# Tb927.10.14240 N-myristoyltransferase, Trypanosoma brucei

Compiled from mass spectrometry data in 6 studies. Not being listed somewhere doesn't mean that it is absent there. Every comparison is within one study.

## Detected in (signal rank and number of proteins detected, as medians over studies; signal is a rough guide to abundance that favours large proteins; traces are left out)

- bloodstream form  rank 870 of 3900 (1 study)
- cultured cells  rank 860 of 3700 (4 studies, 740 to 1000)

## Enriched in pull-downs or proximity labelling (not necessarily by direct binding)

- Y14-TurboID pull-down vs parental control [streptavidin pull-downs from soluble fraction of Trypanosoma brucei procyclic cells]: quantified only in Y14 (n=2)